## Caenorhabditis elegans cutc-1 (Copper homeostasis protein cutC homolog)

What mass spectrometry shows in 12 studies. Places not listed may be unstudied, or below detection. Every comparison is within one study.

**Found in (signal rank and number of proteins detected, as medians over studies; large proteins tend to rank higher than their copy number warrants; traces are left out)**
* whole body [rank 1900 of 5200 (5 studies, 1600 to 2900)]
* larva [rank 1700 of 3300 (1 study)]
* L4 larva [rank 2700 of 6000 (1 study)]
* whole animal [rank 3200 of 5200 (2 studies, 3000 to 3500)]
* whole organism [rank 3200 of 5100 (3 studies, 1800 to 3600)]
* young adult [rank 3600 of 5400 (1 study)]

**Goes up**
* L3 larvae (exiting dauer) vs dauer larvae, in whole daf-2(e1370) mutant Caenorhabditis elegans larvae: 6.6-fold (n=3)